**Cricetulus griseus Heat shock cognate 71 kDa protein (I79_021698)**

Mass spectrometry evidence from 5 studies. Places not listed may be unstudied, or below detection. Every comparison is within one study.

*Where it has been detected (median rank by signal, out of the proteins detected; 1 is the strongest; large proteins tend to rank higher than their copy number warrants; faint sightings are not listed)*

- CHO-K1 cells  rank 290 of 4400 (3 studies, 220 to 320)
- CHO-K1GS cells  rank 910 of 4700 (1 study)

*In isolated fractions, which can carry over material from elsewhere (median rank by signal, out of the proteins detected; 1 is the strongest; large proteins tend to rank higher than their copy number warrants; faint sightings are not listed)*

- CHO cells, subcellular fractions pooled  rank 120 of 4600 (1 study)
- CHO cells, culture medium  rank 130 of 1400 (1 study)